== Gallus gallus SERPIN domain-containing protein (SPIA9) ==

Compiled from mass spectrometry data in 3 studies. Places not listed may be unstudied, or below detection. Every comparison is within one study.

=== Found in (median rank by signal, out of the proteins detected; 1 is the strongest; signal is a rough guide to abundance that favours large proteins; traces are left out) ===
* blood plasma: rank 200 of 660 (1 study)

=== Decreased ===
* blood plasma of broiler chickens | severe necrotic enteritis vs control | 2.7× (n=9)

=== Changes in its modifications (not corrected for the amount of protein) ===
* S42 phosphorylation (A0A1L1RRQ8): chicken embryos (blastoderm) | 4 h incubation at 37.8 °C vs diapause | 1.5× lower (n=3)